# Gallus gallus NP_001185571.1, phosphatidylethanolamine-binding protein 1

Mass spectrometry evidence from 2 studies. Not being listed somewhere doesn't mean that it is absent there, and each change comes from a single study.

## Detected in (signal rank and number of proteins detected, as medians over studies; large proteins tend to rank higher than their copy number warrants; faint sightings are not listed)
- upper beak epithelium — #180 of 1500 (1 study)
- egg tooth — #280 of 1400 (1 study)
- DF-1 cells (Gallus gallus with Infectious bursal disease virus) — #520 of 2900 (1 study)
- DF-1 cells — #580 of 2800 (1 study)